== RNA helicase (Dhx57) in Rattus norvegicus ==

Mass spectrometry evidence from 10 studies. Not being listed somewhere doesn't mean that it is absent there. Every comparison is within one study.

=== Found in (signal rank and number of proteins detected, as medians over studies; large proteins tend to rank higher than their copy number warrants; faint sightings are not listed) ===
* INS-1E cells  #910 of 10000 (1 study)
* cortical neurons  #1700 of 4700 (1 study)
* primitive heart tube  #2200 of 7100 (1 study)
* heart primordium  #2500 of 7200 (1 study)
* frontal cortex  #3100 of 6700 (1 study)
* neurointermediate lobe of pituitary  #3700 of 7300 (2 studies, 3100 to 4200)
* hippocampus  #3900 of 8000 (3 studies, 2300 to 4500)
* cultured neuronal cells  #4400 of 6300 (1 study)

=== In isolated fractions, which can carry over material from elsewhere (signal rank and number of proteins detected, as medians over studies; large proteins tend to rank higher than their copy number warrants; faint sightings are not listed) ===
* INS-1E cells, membranes  #590 of 9300 (1 study)
* INS-1E cells, nucleus  #1100 of 9300 (1 study)
* INS-1E cells, cytoplasm  #1300 of 6800 (1 study)

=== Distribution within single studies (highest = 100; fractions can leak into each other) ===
* fractions of INS-1E cells: membranes 100, nucleus 59, whole 56, cytoplasm 43

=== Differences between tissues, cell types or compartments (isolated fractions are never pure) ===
* cytoplasm vs total lysate — Rattus norvegicus INS-1E cells — 1.7× lower (n=3)